**caprin1a – Caprin-1a isoform X2, Danio rerio [A0A8M2BJI8]**

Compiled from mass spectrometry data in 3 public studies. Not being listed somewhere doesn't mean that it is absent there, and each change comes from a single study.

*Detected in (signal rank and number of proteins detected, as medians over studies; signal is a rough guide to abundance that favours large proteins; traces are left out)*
- PAC2 cells | #2100 of 6400 (1 study)
- atrium | #2300 of 5300 (1 study)
- ventricle | #2300 of 5000 (1 study)
- larval trunk | #2800 of 5700 (1 study)

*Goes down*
- day 18 (early stationary phase) vs day 7 (mid-exponential phase) — zebrafish PAC2 embryonic cell line cultured cells — 1.7× (n=3)